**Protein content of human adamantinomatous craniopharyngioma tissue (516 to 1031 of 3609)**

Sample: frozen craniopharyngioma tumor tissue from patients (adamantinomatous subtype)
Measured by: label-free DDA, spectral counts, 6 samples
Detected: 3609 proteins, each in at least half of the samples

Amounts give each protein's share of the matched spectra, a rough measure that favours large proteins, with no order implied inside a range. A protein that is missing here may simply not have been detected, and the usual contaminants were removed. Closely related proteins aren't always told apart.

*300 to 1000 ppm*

| Gene | Description |
| --- | --- |
| ACAD9 | Complex I assembly factor ACAD9, mitochondrial |
| ACOT9 | Acyl-coenzyme A thioesterase 9, mitochondrial |
| ACSL1 | Long-chain-fatty-acid--CoA ligase 1 |
| ACSL3 | Fatty acid CoA ligase Acsl3 |
| ACTR2 | Actin-related protein 2 |
| AHCY | Adenosylhomocysteinase |
| AIFM1 | Apoptosis-inducing factor 1, mitochondrial |
| AK2 | Adenylate kinase 2, mitochondrial |
| AK3 | GTP:AMP phosphotransferase AK3, mitochondrial |
| AKR1A1 | Aldo-keto reductase family 1 member A1 |
| ALDH18A1 | Delta-1-pyrroline-5-carboxylate synthase |
| ALDOC | Fructose-bisphosphate aldolase C |
| AP2A2 | AP-2 complex subunit alpha-2 |
| APCS | Serum amyloid P-component |
| ARCN1 | Coatomer subunit delta |
| ARF4 | ADP-ribosylation factor 4 |
| ARL6IP5 | PRA1 family protein 3 |
| ARPC2 | Actin-related protein 2/3 complex subunit 2 |
| ASPH | Aspartyl/asparaginyl beta-hydroxylase |
| ATAD3A | ATPase family AAA domain-containing protein 3A |
| ATP6V0D1 | V-type proton ATPase subunit d 1 |
| ATP6V1B2 | V-type proton ATPase subunit B, brain isoform |
| BCAM | Basal cell adhesion molecule |
| BCAP31 | B-cell receptor-associated protein 31 |
| C1QBP | Complement component 1 Q subcomponent-binding protein, mitochondrial |
| CA1 | Carbonic anhydrase 1 |
| CAPN2 | Calpain-2 catalytic subunit |
| CAPNS1 | Calpain small subunit 1 |
| CAPZB | F-actin-capping protein subunit beta |
| CASK | Peripheral plasma membrane protein CASK |
| CCT6A | T-complex protein 1 subunit zeta |
| CD9 | CD9 antigen |
| CDH1 | Cadherin-1 |
| CISD1 | CDGSH iron-sulfur domain-containing protein 1 |
| CNDP2 | Cytosolic non-specific dipeptidase |
| CNP | 2',3'-cyclic-nucleotide 3'-phosphodiesterase |
| CNTN1 | Contactin-1 |
| COL15A1 | Collagen alpha-1(XV) chain |
| COPB1 | Coatomer subunit beta |
| COX5A | Cytochrome c oxidase subunit 5A, mitochondrial |
| COX6B1 | Cytochrome c oxidase subunit 6B1 |
| CRYZ | Quinone oxidoreductase |
| DCTN2 | Dynactin subunit 2 |
| DDAH1 | N(G),N(G)-dimethylarginine dimethylaminohydrolase 1 |
| DDX5 | Probable ATP-dependent RNA helicase DDX5 |
| DKC1 | H/ACA ribonucleoprotein complex subunit DKC1 |
| DNM1L | Dynamin-1-like protein |
| DNM2 | Dynamin-2 |
| DSC2 | Desmocollin-2 |
| DSG2 | Desmoglein-2 |
| ECH1 | Delta(3,5)-Delta(2,4)-dienoyl-CoA isomerase, mitochondrial |
| EIF2S3 | Eukaryotic translation initiation factor 2 subunit 3 |
| EIF3L | Eukaryotic translation initiation factor 3 subunit L |
| EIF5A | Eukaryotic translation initiation factor 5A-1 |
| ELAVL1 | ELAV-like protein 1 |
| EPB41L3 | Band 4.1-like protein 3 |
| ERP44 | Endoplasmic reticulum resident protein 44 |
| ESD | S-formylglutathione hydrolase |
| ESYT2 | Extended synaptotagmin-2 |
| EVPL | Envoplakin |
| F13A1 | Coagulation factor XIII A chain |
| FAM120A | Constitutive coactivator of PPAR-gamma-like protein 1 |
| FARSA | Phenylalanine--tRNA ligase alpha subunit |
| FBL | rRNA 2'-O-methyltransferase fibrillarin |
| FDXR | NADPH:adrenodoxin oxidoreductase, mitochondrial |
| FLII | Protein flightless-1 homolog |
| FLNC | Filamin-C |
| FLOT1 | Flotillin-1 |
| FUS | RNA-binding protein FUS |
| G6PD | Glucose-6-phosphate 1-dehydrogenase |
| GATM | Glycine amidinotransferase, mitochondrial |
| GNA13 | Guanine nucleotide-binding protein subunit alpha-13 |
| GOLGB1 | Golgin subfamily B member 1 |
| GSR | Glutathione reductase, mitochondrial |
| GSTK1 | Glutathione S-transferase kappa 1 |
| GSTO1 | Glutathione S-transferase omega-1 |
| H2BC5 | Histone H2B type 1-D |
| HADH | Hydroxyacyl-coenzyme A dehydrogenase, mitochondrial |
| HBD | Hemoglobin subunit delta |
| HIBADH | 3-hydroxyisobutyrate dehydrogenase, mitochondrial |
| HIBCH | 3-hydroxyisobutyryl-CoA hydrolase, mitochondrial |
| HMGB1 | High mobility group protein B1 |
| HNRNPH2 | Heterogeneous nuclear ribonucleoprotein H2 |
| HNRNPH3 | Heterogeneous nuclear ribonucleoprotein H3 |
| HNRNPUL1 | Heterogeneous nuclear ribonucleoprotein U-like protein 1 |
| HSPA2 | Heat shock-related 70 kDa protein 2 |
| IDH3B | Isocitrate dehydrogenase [NAD] subunit beta, mitochondrial |
| IGSF1 | Immunoglobulin superfamily member 1 |
| ITGB2 | Integrin beta-2 |
| ITIH2 | Inter-alpha-trypsin inhibitor heavy chain H2 |
| ITPR3 | Inositol 1,4,5-trisphosphate-gated calcium channel ITPR3 |
| KARS1 | Lysine--tRNA ligase |
| KNG1 | Kininogen-1 |
| LAMP1 | Lysosome-associated membrane glycoprotein 1 |
| LARS1 | Leucine--tRNA ligase, cytoplasmic |
| LGALS3 | Galectin-3 |
| LNPEP | Leucyl-cystinyl aminopeptidase |
| LRRC47 | Leucine-rich repeat-containing protein 47 |
| MAP4 | Microtubule-associated protein 4 |
| MARS1 | Methionine--tRNA ligase, cytoplasmic |
| MCCC2 | Methylcrotonoyl-CoA carboxylase beta chain, mitochondrial |
| MDH1 | Malate dehydrogenase, cytoplasmic |
| MGST3 | Glutathione S-transferase 3, mitochondrial |
| MLEC | Malectin |
| MPO | Myeloperoxidase |
| MTCH2 | Mitochondrial carrier homolog 2 |
| MYH11 | Myosin-11 |
| MYO1B | Unconventional myosin-Ib |
| MYO1D | Unconventional myosin-Id |
| MYO5A | Unconventional myosin-Va |
| NARS1 | Asparagine--tRNA ligase, cytoplasmic |
| NDUFA10 | NADH dehydrogenase [ubiquinone] 1 alpha subcomplex subunit 10, mitochondrial |
| NDUFA12 | NADH dehydrogenase [ubiquinone] 1 alpha subcomplex subunit 12 |
| NDUFS3 | NADH dehydrogenase [ubiquinone] iron-sulfur protein 3, mitochondrial |
| NDUFS8 | NADH dehydrogenase [ubiquinone] iron-sulfur protein 8, mitochondrial |
| NDUFV2 | NADH dehydrogenase [ubiquinone] flavoprotein 2, mitochondrial |
| NES | Nestin |
| NIPSNAP1 | Protein NipSnap homolog 1 |
| NUCB1 | Nucleobindin-1 |
| NUP155 | Nuclear pore complex protein Nup155 |
| NUP205 | Nuclear pore complex protein Nup205 |
| OAT | Ornithine aminotransferase, mitochondrial |
| P0DOX8 | Immunoglobulin lambda-1 light chain |
| PA2G4 | Proliferation-associated protein 2G4 |
| PARK7 | Parkinson disease protein 7 |
| PC | Pyruvate carboxylase, mitochondrial |
| PDCD6 | Programmed cell death protein 6 |
| PFKL | ATP-dependent 6-phosphofructokinase, liver type |
| PGM1 | Phosphoglucomutase-1 |
| PGRMC1 | Membrane-associated progesterone receptor component 1 |
| PITRM1 | Presequence protease, mitochondrial |
| PPA2 | Inorganic pyrophosphatase 2, mitochondrial |
| PRKCA | Protein kinase C alpha type |
| PRPF19 | Pre-mRNA-processing factor 19 |
| PSMA7 | Proteasome subunit alpha type-7 |
| PSMC5 | 26S proteasome regulatory subunit 8 |
| PSMD11 | 26S proteasome non-ATPase regulatory subunit 11 |
| PSMD13 | 26S proteasome non-ATPase regulatory subunit 13 |
| PSMD2 | 26S proteasome non-ATPase regulatory subunit 2 |
| PSMD3 | 26S proteasome non-ATPase regulatory subunit 3 |
| PSMD6 | 26S proteasome non-ATPase regulatory subunit 6 |
| PSME1 | Proteasome activator complex subunit 1 |
| PYGL | Glycogen phosphorylase, liver form |
| RAB14 | Ras-related protein Rab-14 |
| RAB5C | Ras-related protein Rab-5C |
| RAB7A | Ras-related protein Rab-7a |
| RAC1 | Ras-related C3 botulinum toxin substrate 1 |
| RALY | RNA-binding protein Raly |
| RAN | GTP-binding nuclear protein Ran |
| RARS1 | Arginine--tRNA ligase, cytoplasmic |
| RBM14 | RNA-binding protein 14 |
| RHOA | Transforming protein RhoA |
| RNH1 | Ribonuclease inhibitor |
| RPL14 | Large ribosomal subunit protein eL14 |
| RPL18A | Large ribosomal subunit protein eL20 |
| RPL27 | Large ribosomal subunit protein eL27 |
| RPL5 | Large ribosomal subunit protein uL18 |
| RPL8 | Large ribosomal subunit protein uL2 |
| RPS12 | Small ribosomal subunit protein eS12 |
| RPS17 | Small ribosomal subunit protein eS17 |
| RPS24 | Small ribosomal subunit protein eS24 |
| RPS7 | Small ribosomal subunit protein eS7 |
| RTN1 | Reticulon-1 |
| RUVBL1 | RuvB-like 1 |
| S100A8 | Protein S100-A8 |
| SACM1L | Phosphatidylinositol-3-phosphatase SAC1 |
| SAMM50 | Sorting and assembly machinery component 50 homolog |
| SCCPDH | Saccharopine dehydrogenase-like oxidoreductase |
| SEC13 | Protein SEC13 homolog |
| SEC22B | Vesicle-trafficking protein SEC22b |
| SEC24C | Protein transport protein Sec24C |
| SEPTIN9 | Septin-9 |
| SF3A1 | Splicing factor 3A subunit 1 |
| SFXN3 | Sideroflexin-3 |
| SHMT2 | Serine hydroxymethyltransferase, mitochondrial |
| SLC25A1 | Tricarboxylate transport protein, mitochondrial |
| SLC2A1 | Solute carrier family 2, facilitated glucose transporter member 1 |
| SLC44A2 | Choline transporter-like protein 2 |
| SMC1A | Structural maintenance of chromosomes protein 1A |
| SNRNP70 | U1 small nuclear ribonucleoprotein 70 kDa |
| SNRPD2 | Small nuclear ribonucleoprotein Sm D2 |
| SNRPD3 | Small nuclear ribonucleoprotein Sm D3 |
| SNTB2 | Beta-2-syntrophin |
| SQOR | Sulfide:quinone oxidoreductase, mitochondrial |
| SRI | Sorcin |
| SRP14 | Signal recognition particle 14 kDa protein |
| SSR4 | Translocon-associated protein subunit delta |
| STAT3 | Signal transducer and activator of transcription 3 |
| STOM | Stomatin |
| SUCLA2 | Succinate--CoA ligase [ADP-forming] subunit beta, mitochondrial |
| SUCLG1 | Succinate--CoA ligase [ADP/GDP-forming] subunit alpha, mitochondrial |
| TALDO1 | Transaldolase |
| TARDBP | TAR DNA-binding protein 43 |
| THY1 | Thy-1 membrane glycoprotein |
| TMX1 | Thioredoxin-related transmembrane protein 1 |
| TNPO1 | Transportin-1 |
| TOP2B | DNA topoisomerase 2-beta |
| TOR1AIP1 | Torsin-1A-interacting protein 1 |
| TPP1 | Tripeptidyl-peptidase 1 |
| TRA2B | Transformer-2 protein homolog beta |
| TRAP1 | Heat shock protein 75 kDa, mitochondrial |
| TRIM29 | Tripartite motif-containing protein 29 |
| U2AF2 | Splicing factor U2AF 65 kDa subunit |
| UBTF | Nucleolar transcription factor 1 |
| UPF1 | Regulator of nonsense transcripts 1 |
| UTRN | Utrophin |
| VAPA | Vesicle-associated membrane protein-associated protein A |
| VPS35 | Vacuolar protein sorting-associated protein 35 |
| XPO1 | Exportin-1 |

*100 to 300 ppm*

| Symbol | Protein |
| --- | --- |
| A1BG | Alpha-1B-glycoprotein |
| ABHD10 | Palmitoyl-protein thioesterase ABHD10, mitochondrial |
| ABHD16A | Phosphatidylserine lipase ABHD16A |
| ACAA1 | 3-ketoacyl-CoA thiolase, peroxisomal |
| ACADM | Medium-chain specific acyl-CoA dehydrogenase, mitochondrial |
| ACTR1A | Alpha-centractin |
| ADD1 | Alpha-adducin |
| ADD3 | Gamma-adducin |
| ADH5 | Alcohol dehydrogenase class-3 |
| AEBP1 | Adipocyte enhancer-binding protein 1 |
| AGO3 | Protein argonaute-3 |
| AHCYL1 | S-adenosylhomocysteine hydrolase-like protein 1 |
| AHNAK2 | Protein AHNAK2 |
| AK1 | Adenylate kinase isoenzyme 1 |
| ALCAM | CD166 antigen |
| ANPEP | Aminopeptidase N |
| AP1G1 | AP-1 complex subunit gamma-1 |
| AP3D1 | AP-3 complex subunit delta-1 |
| APEX1 | DNA repair nuclease/redox regulator APEX1 |
| APOA4 | Apolipoprotein A-IV |
| APOD | Apolipoprotein D |
| ARF1 | ADP-ribosylation factor 1 |
| ARHGAP1 | Rho GTPase-activating protein 1 |
| ARL8B | ADP-ribosylation factor-like protein 8B |
| ARPC1B | Actin-related protein 2/3 complex subunit 1B |
| ARPC3 | Actin-related protein 2/3 complex subunit 3 |
| ARPC4 | Actin-related protein 2/3 complex subunit 4 |
| ATP13A1 | Endoplasmic reticulum transmembrane helix translocase |
| ATP1B3 | Sodium/potassium-transporting ATPase subunit beta-3 |
| ATP5ME | ATP synthase F(0) complex subunit e, mitochondrial |
| ATP6V1H | V-type proton ATPase subunit H |
| ATP9A | Probable phospholipid-transporting ATPase IIA |
| BCAT2 | Branched-chain-amino-acid aminotransferase, mitochondrial |
| BLVRB | Flavin reductase (NADPH) |
| BUB3 | Mitotic checkpoint protein BUB3 |
| C1QB | Complement C1q subcomponent subunit B |
| C1QC | Complement C1q subcomponent subunit C |
| CAD | Multifunctional protein CAD |
| CAMK2D | Calcium/calmodulin-dependent protein kinase type II subunit delta |
| CAPG | Macrophage-capping protein |
| CAPZA1 | F-actin-capping protein subunit alpha-1 |
| CAT | Catalase |
| CAV1 | Caveolin-1 |
| CAVIN1 | Caveolae-associated protein 1 |
| CCAR2 | Cell cycle and apoptosis regulator protein 2 |
| CCDC47 | PAT complex subunit CCDC47 |
| CD44 | CD44 antigen |
| CD81 | CD81 antigen |
| CFB | Complement factor B |
| CHID1 | Chitinase domain-containing protein 1 |
| CKMT1A | Creatine kinase U-type, mitochondrial |
| CLIC1 | Chloride intracellular channel protein 1 |
| CNOT1 | CCR4-NOT transcription complex subunit 1 |
| COL17A1 | Collagen alpha-1(XVII) chain |
| CPNE1 | Copine-1 |
| CPT1A | Carnitine O-palmitoyltransferase 1, liver isoform |
| CRMP1 | Dihydropyrimidinase-related protein 1 |
| CSNK1A1 | Casein kinase I isoform alpha |
| CSNK2A1 | Casein kinase II subunit alpha |
| CST3 | Cystatin-C |
| CTNNA2 | Catenin alpha-2 |
| CTSG | Cathepsin G |
| CYBB | NADPH oxidase 2 |
| CYC1 | Cytochrome c1, heme protein, mitochondrial |
| CYCS | Cytochrome c |
| DAD1 | Dolichyl-diphosphooligosaccharide--protein glycosyltransferase subunit DAD1 |
| DAG1 | Dystroglycan 1 |
| DBN1 | Drebrin |
| DBT | Lipoamide acyltransferase component of branched-chain alpha-keto acid dehydrogenase complex, mitochondrial |
| DCAKD | Dephospho-CoA kinase domain-containing protein |
| DCXR | L-xylulose reductase |
| DDX6 | Probable ATP-dependent RNA helicase DDX6 |
| DGLUCY | D-glutamate cyclase, mitochondrial |
| DHRS7 | Dehydrogenase/reductase SDR family member 7 |
| DHX30 | ATP-dependent RNA helicase DHX30 |
| DNAJA2 | DnaJ homolog subfamily A member 2 |
| DNAJB1 | DnaJ homolog subfamily B member 1 |
| DPP7 | Dipeptidyl peptidase 2 |
| DSG3 | Desmoglein-3 |
| DST | Dystonin |
| ECI1 | Enoyl-CoA delta isomerase 1, mitochondrial |
| EEF1D | Elongation factor 1-delta |
| EFEMP1 | EGF-containing fibulin-like extracellular matrix protein 1 |
| EGFR | Epidermal growth factor receptor |
| EHD1 | EH domain-containing protein 1 |
| EIF2S1 | Eukaryotic translation initiation factor 2 subunit 1 |
| EIF3B | Eukaryotic translation initiation factor 3 subunit B |
| EIF3CL | Eukaryotic translation initiation factor 3 subunit C-like protein |
| EIF3E | Eukaryotic translation initiation factor 3 subunit E |
| EIF4A2 | Eukaryotic initiation factor 4A-II |
| EIF4G1 | Eukaryotic translation initiation factor 4 gamma 1 |
| EMC1 | ER membrane protein complex subunit 1 |
| ENO2 | Gamma-enolase |
| ENPP1 | Ectonucleotide pyrophosphatase/phosphodiesterase family member 1 |
| EPB42 | Protein 4.2 |
| ERAP1 | Endoplasmic reticulum aminopeptidase 1 |
| ERGIC1 | Endoplasmic reticulum-Golgi intermediate compartment protein 1 |
| ETFDH | Electron transfer flavoprotein-ubiquinone oxidoreductase, mitochondrial |
| FAM3C | Protein FAM3C |
| FARSB | Phenylalanine--tRNA ligase beta subunit |
| FBLN1 | Fibulin-1 |
| FBXO2 | F-box only protein 2 |
| FHL1 | Four and a half LIM domains protein 1 |
| FIS1 | Mitochondrial fission 1 protein |
| FLOT2 | Flotillin-2 |
| FRAS1 | Extracellular matrix organizing protein FRAS1 |
| G3BP1 | Ras GTPase-activating protein-binding protein 1 |
| GAR1 | H/ACA ribonucleoprotein complex subunit 1 |
| GCN1 | Stalled ribosome sensor GCN1 |
| GDAP1 | Ganglioside-induced differentiation-associated protein 1 |
| GJA1 | Gap junction alpha-1 protein |
| GNAQ | Guanine nucleotide-binding protein G(q) subunit alpha |
| GNG12 | Guanine nucleotide-binding protein G(I)/G(S)/G(O) subunit gamma-12 |
| GPC4 | Glypican-4 |
| GPX3 | Glutathione peroxidase 3 |
| H1-10 | Histone H1.10 |
| H1-5 | Histone H1.5 |
| H2AZ1 | Histone H2A.Z |
| HDGF | Hepatoma-derived growth factor |
| HDLBP | Vigilin |
| HLA-B | HLA class I histocompatibility antigen, B alpha chain |
| HPCAL1 | Hippocalcin-like protein 1 |
| HSD17B11 | Estradiol 17-beta-dehydrogenase 11 |
| HUWE1 | E3 ubiquitin-protein ligase HUWE1 |
| IARS1 | Isoleucine--tRNA ligase, cytoplasmic |
| IDH1 | Isocitrate dehydrogenase [NADP] cytoplasmic |
| IDH3G | Isocitrate dehydrogenase [NAD] subunit gamma, mitochondrial |
| IGHG2 | Immunoglobulin heavy constant gamma 2 |
| IGHG4 | Immunoglobulin heavy constant gamma 4 |
| ILVBL | 2-hydroxyacyl-CoA lyase 2 |
| IMPDH2 | Inosine-5'-monophosphate dehydrogenase 2 |
| INA | Alpha-internexin |
| IPO5 | Importin-5 |
| ITGA1 | Integrin alpha-1 |
| ITGA3 | Integrin alpha-3 |
| ITIH4 | Inter-alpha-trypsin inhibitor heavy chain H4 |
| KCTD12 | BTB/POZ domain-containing protein KCTD12 |
| KIF5B | Kinesin-1 heavy chain |
| LAMC3 | Laminin subunit gamma-3 |
| LANCL1 | Glutathione S-transferase LANCL1 |
| LCP1 | Plastin-2 |
| LETM1 | Mitochondrial proton/calcium exchanger protein |
| LMAN2 | Vesicular integral-membrane protein VIP36 |
| LSS | Lanosterol synthase |
| LTA4H | Leukotriene A-4 hydrolase |
| LTBP1 | Latent-transforming growth factor beta-binding protein 1 |
| LUC7L2 | Putative RNA-binding protein Luc7-like 2 |
| MBOAT7 | Membrane-bound acylglycerophosphatidylinositol O-acyltransferase MBOAT7 |
| MIF | Macrophage migration inhibitory factor |
| MMUT | Methylmalonyl-CoA mutase, mitochondrial |
| MRC2 | C-type mannose receptor 2 |
| MTCH1 | Mitochondrial carrier homolog 1 |
| MTDH | Protein LYRIC |
| MTHFD1 | C-1-tetrahydrofolate synthase, cytoplasmic |
| NACA | Nascent polypeptide-associated complex subunit alpha |
| NAGK | N-acetyl-D-glucosamine kinase |
| NAP1L1 | Nucleosome assembly protein 1-like 1 |
| NCEH1 | Neutral cholesterol ester hydrolase 1 |
| NCLN | BOS complex subunit NCLN |
| NDRG1 | Protein NDRG1 |
| NDUFA13 | NADH dehydrogenase [ubiquinone] 1 alpha subcomplex subunit 13 |
| NDUFA4 | Cytochrome c oxidase subunit NDUFA4 |
| NDUFB10 | NADH dehydrogenase [ubiquinone] 1 beta subcomplex subunit 10 |
| NDUFB8 | NADH dehydrogenase [ubiquinone] 1 beta subcomplex subunit 8, mitochondrial |
| NDUFB9 | NADH dehydrogenase [ubiquinone] 1 beta subcomplex subunit 9 |
| NDUFS5 | NADH dehydrogenase [ubiquinone] iron-sulfur protein 5 |
| NEFL | Neurofilament light polypeptide |
| NIBAN2 | Protein Niban 2 |
| NIPSNAP2 | Protein NipSnap homolog 2 |
| NOMO1 | BOS complex subunit NOMO1 |
| NPNT | Nephronectin |
| NPTN | Neuroplastin |
| NUCB2 | Nucleobindin-2 |
| NUDT21 | Cleavage and polyadenylation specificity factor subunit 5 |
| NUP210 | Nuclear pore membrane glycoprotein 210 |
| NUP93 | Nuclear pore complex protein Nup93 |
| PADI2 | Protein-arginine deiminase type-2 |
| PCBP2 | Poly(rC)-binding protein 2 |
| PCCA | Propionyl-CoA carboxylase alpha chain, mitochondrial |
| PCK2 | Phosphoenolpyruvate carboxykinase [GTP], mitochondrial |
| PDLIM1 | PDZ and LIM domain protein 1 |
| PDS5B | Sister chromatid cohesion protein PDS5 homolog B |
| PELP1 | Proline-, glutamic acid- and leucine-rich protein 1 |
| PKP2 | Plakophilin-2 |
| PKP3 | Plakophilin-3 |
| PKP4 | Plakophilin-4 |
| PLIN3 | Perilipin-3 |
| PML | Protein PML |
| POMC | Pro-opiomelanocortin |
| PON2 | Serum paraoxonase/arylesterase 2 |
| PPP2CB | Serine/threonine-protein phosphatase 2A catalytic subunit beta isoform |
| PPT1 | Palmitoyl-protein thioesterase 1 |
| PRDX4 | Peroxiredoxin-4 |
| PRKAR2A | cAMP-dependent protein kinase type II-alpha regulatory subunit |
| PRKRA | Interferon-inducible double-stranded RNA-dependent protein kinase activator A |
| PRMT1 | Protein arginine N-methyltransferase 1 |
| PRPF6 | Pre-mRNA-processing factor 6 |
| PRPS1 | Ribose-phosphate pyrophosphokinase 1 |
| PSMA1 | Proteasome subunit alpha type-1 |
| PSMA5 | Proteasome subunit alpha type-5 |
| PSMA6 | Proteasome subunit alpha type-6 |
| PSMC1 | 26S proteasome regulatory subunit 4 |
| PSMC2 | 26S proteasome regulatory subunit 7 |
| PSMC3 | 26S proteasome regulatory subunit 6A |
| PSMC4 | 26S proteasome regulatory subunit 6B |
| PSMD1 | 26S proteasome non-ATPase regulatory subunit 1 |
| PSMD12 | 26S proteasome non-ATPase regulatory subunit 12 |
| PSMD5 | 26S proteasome non-ATPase regulatory subunit 5 |
| PSPC1 | Paraspeckle component 1 |
| PTGFRN | Prostaglandin F2 receptor negative regulator |
| PURA | Transcriptional activator protein Pur-alpha |
| QARS1 | Glutamine--tRNA ligase |
| RAB6A | Ras-related protein Rab-6A |
| RAD23B | UV excision repair protein RAD23 homolog B |
| RALA | Ras-related protein Ral-A |
| RANBP2 | E3 SUMO-protein ligase RanBP2 |
| RDH11 | Retinol dehydrogenase 11 |
| RDX | Radixin |
| RHOG | Rho-related GTP-binding protein RhoG |
| RPA1 | Replication protein A 70 kDa DNA-binding subunit |
| RPL10 | Large ribosomal subunit protein uL16 |
| RPL11 | Large ribosomal subunit protein uL5 |
| RPL13 | Large ribosomal subunit protein eL13 |
| RPL17 | Large ribosomal subunit protein uL22 |
| RPL19 | Large ribosomal subunit protein eL19 |
| RPL23A | Large ribosomal subunit protein uL23 |
| RPL24 | Large ribosomal subunit protein eL24 |
| RPL26 | Large ribosomal subunit protein uL24 |
| RPL28 | Large ribosomal subunit protein eL28 |
| RPL30 | Large ribosomal subunit protein eL30 |
| RPL31 | Large ribosomal subunit protein eL31 |
| RPL32 | Large ribosomal subunit protein eL32 |
| RPL36 | Large ribosomal subunit protein eL36 |
| RPLP2 | Large ribosomal subunit protein P2 |
| RPS11 | Small ribosomal subunit protein uS17 |
| RPS14 | Small ribosomal subunit protein uS11 |
| RPS15A | Small ribosomal subunit protein uS8 |
| RPS20 | Small ribosomal subunit protein uS10 |
| RPS26 | Small ribosomal subunit protein eS26 |
| RPS6 | Small ribosomal subunit protein eS6 |
| RTRAF | RNA transcription, translation and transport factor protein |
| SARS1 | Serine--tRNA ligase, cytoplasmic |
| SCARB2 | Lysosome membrane protein 2 |
| SCP2 | Sterol carrier protein 2 |
| SEC11A | Signal peptidase complex catalytic subunit SEC11A |
| SEC63 | Translocation protein SEC63 homolog |
| SEPTIN11 | Septin-11 |
| SERBP1 | SERPINE1 mRNA-binding protein 1 |
| SERPINB1 | Leukocyte elastase inhibitor |
| SERPINB6 | Serpin B6 |
| SERPIND1 | Heparin cofactor 2 |
| SF3A3 | Splicing factor 3A subunit 3 |
| SLC25A20 | Mitochondrial carnitine/acylcarnitine carrier protein |
| SLC25A22 | Mitochondrial glutamate carrier 1 |
| SLC3A2 | Amino acid transporter heavy chain SLC3A2 |
| SMARCA1 | SWI/SNF-related matrix-associated actin-dependent regulator of chromatin subfamily A member 1 |
| SMARCA2 | SWI/SNF-related matrix-associated actin-dependent regulator of chromatin subfamily A member 2 |
| SMARCC2 | SWI/SNF complex subunit SMARCC2 |
| SMC3 | Structural maintenance of chromosomes protein 3 |
| SMU1 | WD40 repeat-containing protein SMU1 |
| SNRPA | U1 small nuclear ribonucleoprotein A |
| SNRPA1 | U2 small nuclear ribonucleoprotein A' |
| SNRPB | Small nuclear ribonucleoprotein-associated proteins B and B' |
| SORBS2 | Sorbin and SH3 domain-containing protein 2 |
| SORL1 | Sortilin-related receptor |
| SPCS2 | Signal peptidase complex subunit 2 |
| SPTBN2 | Spectrin beta chain, non-erythrocytic 2 |
| SRP9 | Signal recognition particle 9 kDa protein |
| SRPRB | Signal recognition particle receptor subunit beta |
| SRRT | Serrate RNA effector molecule homolog |
| SRSF3 | Serine/arginine-rich splicing factor 3 |
| SRSF9 | Serine/arginine-rich splicing factor 9 |
| SSB | Lupus La protein |
| SSRP1 | FACT complex subunit SSRP1 |
| ST13P5 | Putative protein FAM10A5 |
| STIP1 | Stress-induced-phosphoprotein 1 |
| STOML2 | Stomatin-like protein 2, mitochondrial |
| STT3B | Dolichyl-diphosphooligosaccharide--protein glycosyltransferase subunit STT3B |
| SUCLG2 | Succinate--CoA ligase [GDP-forming] subunit beta, mitochondrial |
| SUN1 | SUN domain-containing protein 1 |
| SUN2 | SUN domain-containing protein 2 |
| SUPT16H | FACT complex subunit SPT16 |
| SYNM | Synemin |
| TAGLN | Transgelin |
| TFAM | Transcription factor A, mitochondrial |
| THEM6 | Protein THEM6 |
| THRAP3 | Thyroid hormone receptor-associated protein 3 |
| TJP1 | Tight junction protein 1 |
| TM9SF2 | Transmembrane 9 superfamily member 2 |
| TMOD3 | Tropomodulin-3 |
| TMT1A | Thiol S-methyltransferase TMT1A |
| TOP1 | DNA topoisomerase 1 |
| TP53BP1 | TP53-binding protein 1 |
| TRIM25 | E3 ubiquitin/ISG15 ligase TRIM25 |
| TUBA4A | Tubulin alpha-4A chain |
| TUBB4A | Tubulin beta-4A chain |
| UCHL1 | Ubiquitin carboxyl-terminal hydrolase isozyme L1 |
| UFL1 | E3 UFM1-protein ligase 1 |
| UGP2 | UTP--glucose-1-phosphate uridylyltransferase |
| USO1 | General vesicular transport factor p115 |
| VAMP2 | Vesicle-associated membrane protein 2 |
| VAPB | Vesicle-associated membrane protein-associated protein B/C |
| VPS45 | Vacuolar protein sorting-associated protein 45 |
| VWA1 | von Willebrand factor A domain-containing protein 1 |
| VWF | von Willebrand factor |
| YWHAB | 14-3-3 protein beta/alpha |
| YWHAH | 14-3-3 protein eta |